**Virotrap interactors of an N-terminal paxillin proteoform versus an eDHFR control in human HEK293T cells**

Paxillin (PXN) is a focal adhesion scaffold whose LD motifs and LIM domains bind structural and signalling proteins that connect integrins to actin. This experiment used a naturally occurring proteoform of paxillin with a different N-terminus, fused to HIV-1 GAG so that it is packed into virus-like particles budding from transfected HEK293T cells; particles were captured from the medium via a FLAG-tagged envelope protein and compared with particles carrying a bacterial DHFR control bait.

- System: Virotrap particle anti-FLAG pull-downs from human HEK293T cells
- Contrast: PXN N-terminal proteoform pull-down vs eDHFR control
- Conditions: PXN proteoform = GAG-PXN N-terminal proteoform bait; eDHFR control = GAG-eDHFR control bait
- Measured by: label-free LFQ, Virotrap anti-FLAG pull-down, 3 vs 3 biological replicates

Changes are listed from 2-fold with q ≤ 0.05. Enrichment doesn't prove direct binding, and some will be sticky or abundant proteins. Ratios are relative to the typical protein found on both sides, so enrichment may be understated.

Of 495 proteins tested, 53 were enriched.

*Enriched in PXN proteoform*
- FERMT2, Fermitin family homolog 2 [34×, q=0.0001]
- VCL, Vinculin [7×, q=0.0002]
- MLF2, Myeloid leukemia factor 2 [4.7×, q=0.0001]
- GOLM1, Golgi membrane protein 1 [4.2×, q=0.0002]
- HSPB1, Heat shock protein beta-1 [3.7×, q=0.002]
- RSU1, Ras suppressor protein 1 [3.7×, q=0.001]
- DNAJB6, DnaJ homolog subfamily B member 6 [3.6×, q=0.009]
- CC2D1A, Coiled-coil and C2 domain-containing protein 1A [3.3×, q=0.001]
- PIP5K1A, Phosphatidylinositol 4-phosphate 5-kinase type-1 alpha [3.2×, q=0.001]
- CHMP4B, Charged multivesicular body protein 4b [3.2×, q=0.0002]
- SLC39A14, Metal cation symporter ZIP14 [3.1×, q=0.007]
- NOTCH2, Neurogenic locus notch homolog protein 2 [3×, q=0.002]
- CHMP1A, Charged multivesicular body protein 1a [2.7×, q=0.001]
- CHMP4A, Charged multivesicular body protein 4a [2.6×, q=0.001]
- SERINC1, Serine incorporator 1 [2.6×, q=0.001]
- CHMP3, Charged multivesicular body protein 3 [2.6×, q=0.002]
- CXADR, Coxsackievirus and adenovirus receptor [2.3×, q=0.001]
- PTPRF, Receptor-type tyrosine-protein phosphatase F [2.2×, q=0.003]
- SLITRK5, SLIT and NTRK-like protein 5 [2.2×, q=0.003]
- ITGA4, Integrin alpha-4 [2.1×, q=0.03]
- ILK, Scaffold protein ILK [2.1×, q=0.001]
- ITGB1, Integrin beta-1 [2.1×, q=0.002]
- SLC29A1, Equilibrative nucleoside transporter 1 [2.1×, q=0.006]
- DSG2, Desmoglein-2 [2.1×, q=0.002]
- VPS4A, Vacuolar protein sorting-associated protein 4A [2.1×, q=0.003]
- PTK7, Inactive tyrosine-protein kinase 7 [2×, q=0.02]
- SLC7A5, Large neutral amino acids transporter small subunit 1 [2×, q=0.002]

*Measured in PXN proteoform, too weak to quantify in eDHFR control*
- PXN, Paxillin [3/3 replicates]
- AMOT, Angiomotin [3/3 replicates]
- CHMP5, Charged multivesicular body protein 5 [3/3 replicates]
- NF2, Merlin [3/3 replicates]
- ARHGEF7, Rho guanine nucleotide exchange factor 7 [3/3 replicates]
- PARVB, Beta-parvin [3/3 replicates]
- ARF5, ADP-ribosylation factor 5 [3/3 replicates]
- GIT1, ARF GTPase-activating protein GIT1 [3/3 replicates]
- TRIM27, Zinc finger protein RFP [3/3 replicates]
- ARHGEF6, Rho guanine nucleotide exchange factor 6 [3/3 replicates]
- GIT2, ARF GTPase-activating protein GIT2 [3/3 replicates]
- AMOTL2, Angiomotin-like protein 2 [3/3 replicates]
- CLDND1, Claudin domain-containing protein 1 [3/3 replicates]
- PARVA, Alpha-parvin [3/3 replicates]
- PTK2, Focal adhesion kinase 1 [3/3 replicates]
- PALS1, Protein PALS1 [3/3 replicates]
- GNA11/GNA14, Guanine nucleotide-binding protein subunit alpha-11 [3/3 replicates]
- PAK2, Serine/threonine-protein kinase PAK 2 [3/3 replicates]
- GOLGA7, Golgin subfamily A member 7 [3/3 replicates]
- CDKN2A, Cyclin-dependent kinase inhibitor 2A [3/3 replicates]
- ITGA2, Integrin alpha-2 [3/3 replicates]
- MAGED1, Melanoma-associated antigen D1 [3/3 replicates]
- AMOTL1, Angiomotin-like protein 1 [3/3 replicates]
- NCK1, SH2/SH3 adapter protein NCK1 [3/3 replicates]
- HOOK1, Protein Hook homolog 1 [3/3 replicates]
- ITGA6, Integrin alpha-6 [3/3 replicates]

Well-known paxillin partners dominate: kindlin-2 (FERMT2), vinculin, ILK, beta-parvin, integrin beta-1, and the GIT1/GIT2–ARHGEF6/ARHGEF7 (PIX) complex, which binds paxillin's LD motifs. ESCRT-III subunits (CHMP proteins) and VPS4A, which drive membrane budding, are also enriched and may relate to particle formation.